Title: Chlamydomonas reinhardtii CHLRE_12g497350v5 (Uncharacterized protein)

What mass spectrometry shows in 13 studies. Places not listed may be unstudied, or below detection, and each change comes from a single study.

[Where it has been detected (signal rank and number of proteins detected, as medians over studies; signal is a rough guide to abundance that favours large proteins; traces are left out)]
- cultured cells — #1200 of 2600 (11 studies, middle half 860 to 1600)

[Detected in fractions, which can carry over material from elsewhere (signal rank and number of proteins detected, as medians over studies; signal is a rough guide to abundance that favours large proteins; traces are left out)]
- cultured cells, membranes — #540 of 1800 (1 study)

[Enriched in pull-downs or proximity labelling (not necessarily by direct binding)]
- HA-tagged uS3 pull-down (chloramphenicol) vs wild-type untagged control pull-down [anti-HA pull-downs from Chlamydomonas reinhardtii cells]: 21-fold (n=3)